Title: PADG_00051 – 26S protease regulatory subunit 7 in Paracoccidioides brasiliensis [C1FZL1]

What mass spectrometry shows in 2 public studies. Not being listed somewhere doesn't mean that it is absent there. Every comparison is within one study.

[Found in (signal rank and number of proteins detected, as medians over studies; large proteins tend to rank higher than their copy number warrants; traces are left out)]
- yeast cells | #420 of 1200 (1 study)
- cultured cells | #900 of 1800 (1 study)

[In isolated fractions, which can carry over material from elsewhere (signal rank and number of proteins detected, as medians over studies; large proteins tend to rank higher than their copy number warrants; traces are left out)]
- cultured cells, extracellular vesicles | #150 of 660 (1 study)